Cpr49Ac – Cuticular protein 49Ac, isoform C in Drosophila melanogaster

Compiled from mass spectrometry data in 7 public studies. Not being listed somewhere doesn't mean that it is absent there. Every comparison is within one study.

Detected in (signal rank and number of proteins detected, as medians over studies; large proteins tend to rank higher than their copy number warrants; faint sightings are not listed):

* prepupa | rank 1400 of 6900 (1 study)
* flight muscle | rank 880 of 2200 (1 study)
* head | rank 2000 of 5300 (3 studies, 1100 to 2400)

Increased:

* Lsp2 knockdown vs control [Drosophila melanogaster prepupae]: 2.5-fold (n=6)

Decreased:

* POLγ exonuclease-deficient mtDNA mutator vs tamas wild-type control [fat body of third instar Drosophila melanogaster larvae]: 3.6-fold (n=4)

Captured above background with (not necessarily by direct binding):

* Golgi Mgat2-TurboID vs lacZ without TurboID [NeutrAvidin pull-downs of biotinylated proteins from fat body of non-ablated Drosophila melanogaster larvae, sampled at the 6 h time point]: quantified only in Golgi Mgat2-TurboID (n=3)
* Golgi Mgat2-TurboID vs lacZ control without TurboID [biotinylated proteins pulled down from larval hemolymph of Drosophila melanogaster expressing a biotin ligase in the fat body]: 7.8-fold (n=3)
* Golgi Mgat2-TurboID vs cytosolic V5-TurboID [biotinylated proteins pulled down from larval hemolymph of Drosophila melanogaster expressing a biotin ligase in the fat body]: 11-fold (n=3)